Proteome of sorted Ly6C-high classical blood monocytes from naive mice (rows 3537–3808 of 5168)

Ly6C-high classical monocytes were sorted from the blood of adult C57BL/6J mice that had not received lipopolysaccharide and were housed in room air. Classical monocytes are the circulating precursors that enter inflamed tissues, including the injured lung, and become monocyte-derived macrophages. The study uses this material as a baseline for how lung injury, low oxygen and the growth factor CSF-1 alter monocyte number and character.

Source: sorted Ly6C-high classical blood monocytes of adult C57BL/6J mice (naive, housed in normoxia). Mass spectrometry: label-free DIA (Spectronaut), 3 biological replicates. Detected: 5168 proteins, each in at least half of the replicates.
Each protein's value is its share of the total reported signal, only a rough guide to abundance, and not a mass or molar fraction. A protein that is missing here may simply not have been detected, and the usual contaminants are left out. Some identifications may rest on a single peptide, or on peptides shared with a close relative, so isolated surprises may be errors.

| gene | name | abundance (ppm) |
| --- | --- | --- |
| Prorsd1 | Prolyl-tRNA synthetase associated domain-containing protein 1 | 11 |
| Chkb | Choline/ethanolamine kinase | 11 |
| Fxr2 | RNA-binding protein FXR2 | 11 |
| Pam16 | Mitochondrial import inner membrane translocase subunit TIM16 | 11 |
| Suds3 | Sin3 histone deacetylase corepressor complex component SDS3 | 11 |
| Cwc25 | Pre-mRNA-splicing factor CWC25 homolog | 11 |
| Aaas | Aladin | 11 |
| Bsg | Basigin | 11 |
| Virma | Protein virilizer homolog | 11 |
| Irak3 | Interleukin-1 receptor-associated kinase 3 | 11 |
| Tmub1 | Transmembrane and ubiquitin-like domain-containing protein 1 | 11 |
| Mrps16 | Small ribosomal subunit protein bS16m | 11 |
| Acadsb | Short/branched chain specific acyl-CoA dehydrogenase, mitochondrial | 11 |
| Dnajc17 | DnaJ homolog subfamily C member 17 | 11 |
| Tomm6 | Mitochondrial import receptor subunit TOM6 homolog | 11 |
| Riox1 | Ribosomal oxygenase 1 | 11 |
| Borcs5 | BLOC-1-related complex subunit 5 | 11 |
| Ccdc134 | Coiled-coil domain-containing protein 134 | 11 |
| Prmt3 | Protein arginine N-methyltransferase 3 | 11 |
| Erlec1 | Endoplasmic reticulum lectin 1 | 11 |
| Taf8 | Transcription initiation factor TFIID subunit 8 | 11 |
| Ciao2b | Cytosolic iron-sulfur assembly component 2B | 11 |
| Cdc16 | Cell division cycle protein 16 homolog | 11 |
| Larp4 | La-related protein 4 | 11 |
| Kmt5c | Histone-lysine N-methyltransferase KMT5C | 11 |
| Commd8 | COMM domain-containing protein 8 | 11 |
| Mrps21 | Small ribosomal subunit protein bS21m | 11 |
| Prkca | Protein kinase C alpha type | 11 |
| Clec7a | C-type lectin domain family 7 member A | 11 |
| Comtd1 | Catechol O-methyltransferase domain-containing protein 1 | 11 |
| Dcxr | L-xylulose reductase | 11 |
| Kpna6 | Importin subunit alpha-7 | 11 |
| Mrpl17 | Large ribosomal subunit protein bL17m | 11 |
| Ncstn | Nicastrin | 11 |
| Tab1 | TGF-beta-activated kinase 1 and MAP3K7-binding protein 1 | 11 |
| Atpaf2 | ATP synthase mitochondrial F1 complex assembly factor 2 | 11 |
| Gcc1 | GRIP and coiled-coil domain-containing protein 1 | 11 |
| Ndufb6 | NADH dehydrogenase [ubiquinone] 1 beta subcomplex subunit 6 | 11 |
| Zcchc17 | Zinc finger CCHC domain-containing protein 17 | 11 |
| Ptgs1 | Prostaglandin G/H synthase 1 | 11 |
| Mettl3 | N(6)-adenosine-methyltransferase catalytic subunit METTL3 | 11 |
| Inpp5f | Phosphatidylinositide phosphatase SAC2 | 11 |
| Atp6ap1 | V-type proton ATPase subunit S1 | 11 |
| Tor1b | Torsin-1B | 11 |
| Dst | Dystonin | 11 |
| Recql | ATP-dependent DNA helicase Q1 | 11 |
| Chuk | Inhibitor of nuclear factor kappa-B kinase subunit alpha | 11 |
| Cd163 | Scavenger receptor cysteine-rich type 1 protein M130 | 11 |
| Stx5 | Syntaxin-5 | 11 |
| Rigi | Antiviral innate immune response receptor RIG-I | 11 |
| Ints6 | Integrator complex subunit 6 | 11 |
| Dap3 | Small ribosomal subunit protein mS29 | 10 |
| Gpatch11 | G patch domain-containing protein 11 | 10 |
| Setd1a | Histone-lysine N-methyltransferase SETD1A | 10 |
| Gtf3c5 | General transcription factor 3C polypeptide 5 | 10 |
| Daglb | Diacylglycerol lipase-beta | 10 |
| Mrpl47 | Large ribosomal subunit protein uL29m | 10 |
| Sh2b2 | SH2B adapter protein 2 | 10 |
| Acsf3 | Malonate--CoA ligase ACSF3, mitochondrial | 10 |
| Xpc | DNA repair protein complementing XP-C cells homolog | 10 |
| Hdac6 | Protein deacetylase HDAC6 | 10 |
| Mecr | Enoyl-[acyl-carrier-protein] reductase, mitochondrial | 10 |
| Nrde2 | Nuclear exosome regulator NRDE2 | 10 |
| Chtf18 | Chromosome transmission fidelity protein 18 homolog | 10 |
| Helz2 | 3'-5' exoribonuclease HELZ2 | 10 |
| Mrpl34 | Large ribosomal subunit protein bL34m | 10 |
| Reep3 | Receptor expression-enhancing protein 3 | 10 |
| Tfeb | Transcription factor EB | 10 |
| Spag9 | C-Jun-amino-terminal kinase-interacting protein 4 | 10 |
| Macroh2a2 | Core histone macro-H2A.2 | 10 |
| Fgfr1op2 | FGFR1 oncogene partner 2 homolog | 10 |
| Yif1b | Protein YIF1B | 10 |
| Wls | Protein wntless homolog | 10 |
| Tox4 | TOX high mobility group box family member 4 | 10 |
| Ctdspl2 | CTD small phosphatase-like protein 2 | 10 |
| Gdap2 | Ganglioside-induced differentiation-associated protein 2 | 10 |
| Cacna2d3 | Voltage-dependent calcium channel subunit alpha-2/delta-3 | 10 |
| Asf1b | Histone chaperone ASF1B | 10 |
| Nt5c2 | Cytosolic purine 5'-nucleotidase | 10 |
| Ranbp10 | Ran-binding protein 10 | 10 |
| Psph | Phosphoserine phosphatase | 10 |
| Mbp | Myelin basic protein | 10 |
| Stxbp5 | Syntaxin-binding protein 5 | 10 |
| Fech | Ferrochelatase, mitochondrial | 10 |
| Klra2 | Killer cell lectin-like receptor 2 | 10 |
| Phax | Phosphorylated adapter RNA export protein | 10 |
| Lin7c/Lin7a | Protein lin-7 homolog C | 10 |
| Zfx | Zinc finger X-chromosomal protein | 10 |
| Rassf5 | Ras association domain-containing protein 5 | 10 |
| Ppig | Peptidyl-prolyl cis-trans isomerase G | 10 |
| Hira | Protein HIRA | 10 |
| Elac2 | Zinc phosphodiesterase ELAC protein 2 | 10 |
| Lmf1 | Lipase maturation factor 1 | 10 |
| Golga3 | Golgin subfamily A member 3 | 10 |
| Vps50 | Syndetin | 10 |
| Arid4a | AT-rich interactive domain-containing protein 4A | 10 |
| Paox | Peroxisomal N(1)-acetyl-spermine/spermidine oxidase | 10 |
| Nle1 | Notchless protein homolog 1 | 10 |
| Usp24 | Ubiquitin carboxyl-terminal hydrolase 24 | 10 |
| Nat2 | Arylamine N-acetyltransferase 2 | 10 |
| Imp3 | U3 small nucleolar ribonucleoprotein protein IMP3 | 10 |
| Men1 | Menin | 10 |
| Kdm2a | Lysine-specific demethylase 2A | 10 |
| Dcun1d1 | DCN1-like protein 1 | 10 |
| Pofut1 | GDP-fucose protein O-fucosyltransferase 1 | 10 |
| Cmya5 | Cardiomyopathy-associated protein 5 | 10 |
| Ndufa12 | NADH dehydrogenase [ubiquinone] 1 alpha subcomplex subunit 12 | 10 |
| Card19 | Caspase recruitment domain-containing protein 19 | 10 |
| Phpt1 | 14 kDa phosphohistidine phosphatase | 10 |
| Ptp4a2/Ptp4a1 | Protein tyrosine phosphatase type IVA 2 | 10 |
| Terf2ip | Telomeric repeat-binding factor 2-interacting protein 1 | 10 |
| Cyfip2 | Cytoplasmic FMR1-interacting protein 2 | 10 |
| Cc2d1a | Coiled-coil and C2 domain-containing protein 1A | 10 |
| Mak16 | Protein MAK16 homolog | 10 |
| Tmed4 | Transmembrane emp24 domain-containing protein 4 | 10 |
| Gigyf1 | GRB10-interacting GYF protein 1 | 10 |
| Nubp2 | Cytosolic Fe-S cluster assembly factor NUBP2 | 9.9 |
| Rtp4 | Receptor-transporting protein 4 | 9.9 |
| Acp6 | Lysophosphatidic acid phosphatase type 6 | 9.9 |
| Apip | Methylthioribulose-1-phosphate dehydratase | 9.9 |
| Hirip3 | HIRA-interacting protein 3 | 9.9 |
| Man2c1 | Alpha-mannosidase 2C1 | 9.9 |
| Polr1c | DNA-directed RNA polymerases I and III subunit RPAC1 | 9.9 |
| Kpna1 | Importin subunit alpha-5 | 9.9 |
| Lyz1 | Lysozyme C-1 | 9.9 |
| Stx18 | Syntaxin-18 | 9.9 |
| Cic | Protein capicua homolog | 9.9 |
| Hsd11b1 | 11-beta-hydroxysteroid dehydrogenase 1 | 9.9 |
| Mrpl41 | Large ribosomal subunit protein mL41 | 9.9 |
| Ptpra | Receptor-type tyrosine-protein phosphatase alpha | 9.9 |
| Gins4 | DNA replication complex GINS protein SLD5 | 9.9 |
| Gtf3c1 | General transcription factor 3C polypeptide 1 | 9.9 |
| Dapk3 | Death-associated protein kinase 3 | 9.9 |
| Med23 | Mediator of RNA polymerase II transcription subunit 23 | 9.9 |
| H2-T23 | H-2 class I histocompatibility antigen, D-37 alpha chain | 9.9 |
| Smc5 | Structural maintenance of chromosomes protein 5 | 9.9 |
| Bpnt1 | 3'(2'),5'-bisphosphate nucleotidase 1 | 9.8 |
| Chd8 | Chromodomain-helicase-DNA-binding protein 8 | 9.8 |
| Dsp | Desmoplakin | 9.8 |
| Wdr48 | WD repeat-containing protein 48 | 9.8 |
| Tomm40 | Mitochondrial import receptor subunit TOM40 homolog | 9.8 |
| Fundc1 | FUN14 domain-containing protein 1 | 9.8 |
| Arrdc1 | Arrestin domain-containing protein 1 | 9.8 |
| Ormdl1/Ormdl2 | ORM1-like protein 1 | 9.8 |
| Rpl37 | Large ribosomal subunit protein eL37 | 9.8 |
| Dctn5 | Dynactin subunit 5 | 9.8 |
| Vps53 | Vacuolar protein sorting-associated protein 53 homolog | 9.8 |
| Mix23 | Protein MIX23 | 9.7 |
| Mrpl23 | Large ribosomal subunit protein uL23m | 9.7 |
| Tbc1d9b | TBC1 domain family member 9B | 9.7 |
| Numb | Protein numb homolog | 9.7 |
| Nacc1 | Nucleus accumbens-associated protein 1 | 9.7 |
| Tor3a | Torsin-3A | 9.7 |
| Pros1 | Vitamin K-dependent protein S | 9.7 |
| Egln1 | Egl nine homolog 1 | 9.7 |
| Tsc22d1 | TSC22 domain family protein 1 | 9.7 |
| Ltv1 | Protein LTV1 homolog | 9.7 |
| Eefsec | Selenocysteine-specific elongation factor | 9.7 |
| Lrrc40 | Leucine-rich repeat-containing protein 40 | 9.7 |
| Ssbp1 | Single-stranded DNA-binding protein, mitochondrial | 9.7 |
| Akna | Microtubule organization protein AKNA | 9.7 |
| Nde1/Ndel1 | Nuclear distribution protein nudE homolog 1 | 9.6 |
| Cog4 | Conserved oligomeric Golgi complex subunit 4 | 9.6 |
| Serpina1a/Serpina1c | Alpha-1-antitrypsin 1-1 | 9.6 |
| Wrnip1 | ATPase WRNIP1 | 9.6 |
| Tmbim6 | Bax inhibitor 1 | 9.6 |
| Gnaz | Guanine nucleotide-binding protein G(z) subunit alpha | 9.6 |
| Crot | Peroxisomal carnitine O-octanoyltransferase | 9.6 |
| Cdc42ep4 | Cdc42 effector protein 4 | 9.6 |
| Suv39h1 | Histone-lysine N-methyltransferase SUV39H1 | 9.6 |
| Clcn5 | H(+)/Cl(-) exchange transporter 5 | 9.6 |
| Ndc1 | Nucleoporin NDC1 | 9.6 |
| Mtmr1 | Phosphatidylinositol-3-phosphate phosphatase MTMR1 | 9.6 |
| Epn1 | Epsin-1 | 9.6 |
| Ighg1 | Ig gamma-1 chain C region secreted form | 9.5 |
| Tpcn1 | Two pore calcium channel protein 1 | 9.5 |
| Pcif1 | mRNA (2'-O-methyladenosine-N(6)-)-methyltransferase | 9.5 |
| Abcd3 | ATP-binding cassette sub-family D member 3 | 9.5 |
| Adissp | Adipose-secreted signaling protein | 9.5 |
| Inpp5b | Type II inositol 1,4,5-trisphosphate 5-phosphatase | 9.5 |
| Gabarapl2 | Gamma-aminobutyric acid receptor-associated protein-like 2 | 9.5 |
| Mtfr1l | Mitochondrial fission regulator 1-like | 9.5 |
| Isg20l2 | Interferon-stimulated 20 kDa exonuclease-like 2 | 9.5 |
| Ndufa3 | NADH dehydrogenase [ubiquinone] 1 alpha subcomplex subunit 3 | 9.5 |
| Slmap | Sarcolemmal membrane-associated protein | 9.5 |
| Taf7 | Transcription initiation factor TFIID subunit 7 | 9.5 |
| Mtx2 | Metaxin-2 | 9.5 |
| Trim33 | E3 ubiquitin-protein ligase TRIM33 | 9.4 |
| Nsmce2 | E3 SUMO-protein ligase NSE2 | 9.4 |
| Pip4k2c | Phosphatidylinositol 5-phosphate 4-kinase type-2 gamma | 9.4 |
| Fry | Protein furry homolog | 9.4 |
| Rif1 | Telomere-associated protein RIF1 | 9.4 |
| Nipsnap3b | Protein NipSnap homolog 3B | 9.4 |
| Gphn | Gephyrin | 9.4 |
| Cdk7 | Cyclin-dependent kinase 7 | 9.4 |
| Lemd3 | Inner nuclear membrane protein Man1 | 9.4 |
| Akap10 | A-kinase anchor protein 10, mitochondrial | 9.4 |
| Isg20 | Interferon-stimulated gene 20 kDa protein | 9.4 |
| Gtf2e2 | General transcription factor IIE subunit 2 | 9.3 |
| Inpp4a | Inositol polyphosphate-4-phosphatase type I A | 9.3 |
| Rnf126 | E3 ubiquitin-protein ligase RNF126 | 9.3 |
| Tjp2 | Tight junction protein 2 | 9.3 |
| Tmem168 | Transmembrane protein 168 | 9.3 |
| Ubp1 | Upstream-binding protein 1 | 9.3 |
| Ngdn | Neuroguidin | 9.3 |
| Bmx | Cytoplasmic tyrosine-protein kinase BMX | 9.3 |
| Cnst | Consortin | 9.3 |
| Steep1 | STING ER exit protein | 9.3 |
| Rpap3 | RNA polymerase II-associated protein 3 | 9.3 |
| Syap1 | Synapse-associated protein 1 | 9.3 |
| Tex2 | Testis-expressed protein 2 | 9.3 |
| Utp23 | rRNA-processing protein UTP23 homolog | 9.3 |
| Fundc2 | FUN14 domain-containing protein 2 | 9.2 |
| Wdr45b | WD repeat domain phosphoinositide-interacting protein 3 | 9.2 |
| Heatr5b | HEAT repeat-containing protein 5B | 9.2 |
| Ifngr1 | Interferon gamma receptor 1 | 9.2 |
| Ighg/Ighg2a | Ig gamma-2A chain C region, A allele | 9.2 |
| Gclc | Glutamate--cysteine ligase catalytic subunit | 9.2 |
| Kpna2 | Importin subunit alpha-1 | 9.2 |
| Lsm1 | U6 snRNA-associated Sm-like protein LSm1 | 9.2 |
| Hccs | Holocytochrome c-type synthase | 9.2 |
| Cox20 | Cytochrome c oxidase assembly protein COX20, mitochondrial | 9.2 |
| Wdr55 | WD repeat-containing protein 55 | 9.2 |
| Nup188 | Nucleoporin NUP188 | 9.2 |
| Slc25a45 | Solute carrier family 25 member 45 | 9.2 |
| Ano6 | Anoctamin-6 | 9.2 |
| Nedd9 | Enhancer of filamentation 1 | 9.2 |
| Rbmx2 | RNA-binding motif protein, X-linked 2 | 9.2 |
| Emc3 | ER membrane protein complex subunit 3 | 9.2 |
| Cx3cl1 | Fractalkine | 9.2 |
| Emc10 | ER membrane protein complex subunit 10 | 9.2 |
| Tubal3 | Tubulin alpha chain-like 3 | 9.2 |
| Scrib | Protein scribble homolog | 9.2 |
| Kras | GTPase KRas | 9.2 |
| Mcat | Malonyl-CoA-acyl carrier protein transacylase, mitochondrial | 9.2 |
| C2cd5 | C2 domain-containing protein 5 | 9.2 |
| Kdm2b | Lysine-specific demethylase 2B | 9.1 |
| Crk | Adapter molecule crk | 9.1 |
| Dnajb14 | DnaJ homolog subfamily B member 14 | 9.1 |
| Shcbp1 | SHC SH2 domain-binding protein 1 | 9.1 |
| Septin10 | Septin-10 | 9.1 |
| Ctdsp1 | Carboxy-terminal domain RNA polymerase II polypeptide A small phosphatase 1 | 9.1 |
| Pik3ap1 | Phosphoinositide 3-kinase adapter protein 1 | 9.1 |
| Nisch | Nischarin | 9.1 |
| Usp3 | Ubiquitin carboxyl-terminal hydrolase 3 | 9.1 |
| Med4 | Mediator of RNA polymerase II transcription subunit 4 | 9.1 |
| Trappc13 | Trafficking protein particle complex subunit 13 | 9.1 |
| Wbp4 | WW domain-binding protein 4 | 9.1 |
| Hdac3 | Histone deacetylase 3 | 9.1 |
| Smad1/Smad5 | Mothers against decapentaplegic homolog 1 | 9.1 |
| Ndufb8 | NADH dehydrogenase [ubiquinone] 1 beta subcomplex subunit 8, mitochondrial | 9.1 |
| Golm1 | Golgi membrane protein 1 | 9.1 |
| Rhot2 | Mitochondrial Rho GTPase 2 | 9.1 |
| Tmem192 | Transmembrane protein 192 | 9.1 |
| Acsl3 | Fatty acid CoA ligase Acsl3 | 9.1 |
| Scarb2 | Lysosome membrane protein 2 | 9.1 |
| Mccc2 | Methylcrotonoyl-CoA carboxylase beta chain, mitochondrial | 9.1 |
| Rbm19 | Probable RNA-binding protein 19 | 9.1 |
| Coa7 | Cytochrome c oxidase assembly factor 7 | 9.1 |
| Arl6ip4 | ADP-ribosylation factor-like protein 6-interacting protein 4 | 9.1 |
| Wac | WW domain-containing adapter protein with coiled-coil | 9.1 |
| Heatr3 | HEAT repeat-containing protein 3 | 9.1 |
| Tbl1x | F-box-like/WD repeat-containing protein TBL1X | 9.1 |
| Lrrk1 | Leucine-rich repeat serine/threonine-protein kinase 1 | 9 |
| Vps4a | Vacuolar protein sorting-associated protein 4A | 9 |
| Khdc4 | KH homology domain-containing protein 4 | 9 |
| Bet1l | BET1-like protein | 9 |
| Rwdd4 | RWD domain-containing protein 4 | 9 |
| Qrich1 | Transcriptional regulator QRICH1 | 9 |
| Itgav | Integrin alpha-V | 9 |
| Elp3 | Elongator complex protein 3 | 9 |
| Retreg2 | Reticulophagy regulator 2 | 9 |